Zc3h13 (Zinc finger CCCH type containing 13), Rattus norvegicus [E9PSN4]

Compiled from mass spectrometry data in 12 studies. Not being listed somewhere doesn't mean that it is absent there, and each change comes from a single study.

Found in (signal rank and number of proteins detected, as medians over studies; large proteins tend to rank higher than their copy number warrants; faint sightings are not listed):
- R28 cells [rank 1500 of 4200 (1 study)]
- heart primordium [rank 2600 of 7200 (1 study)]
- atrial cardiomyocytes [rank 2400 of 4400 (1 study)]
- primitive heart tube [rank 3400 of 7100 (1 study)]
- NR8383 cells [rank 3400 of 6000 (1 study)]
- INS-1 cells [rank 3400 of 5000 (1 study)]
- heart [rank 4000 of 6500 (2 studies, 3600 to 4300)]
- bone marrow mesenchymal stromal cells [rank 4900 of 7300 (1 study)]

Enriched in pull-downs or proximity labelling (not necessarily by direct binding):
- Cypher-BioID2 pull-down vs BioID2 alone [streptavidin pull-downs of biotinylated proteins from neonatal rat ventricular cardiomyocytes expressing BioID2]: 3.5-fold (n=3)

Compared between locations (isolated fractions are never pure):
- nucleus vs total lysate [Rattus norvegicus INS-1E cells]: 5.1-fold higher (n=3)

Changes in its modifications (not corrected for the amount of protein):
- S1142 phosphorylation (E9PSN4): myocardial hypertrophy and fibrosis model vs control [rat cardiac cells in an in vitro model of myocardial hypertrophy and fibrosis]: 2.3-fold higher (n=3)
- S207 and/or S209 phosphorylation (E9PSN4): hyperosmotic stress vs untreated [differentiated rat L6 myotubes]: 2.4-fold lower (n=3)
- S368 phosphorylation (E9PSN4): hyperosmotic stress vs untreated [differentiated rat L6 myotubes]: 2.1-fold lower (n=3)
- S370 phosphorylation (E9PSN4): hyperosmotic stress vs untreated [differentiated rat L6 myotubes]: 1.6-fold lower (n=3)
- S700 phosphorylation (E9PSN4): hyperosmotic stress vs untreated [differentiated rat L6 myotubes]: 1.6-fold lower (n=3)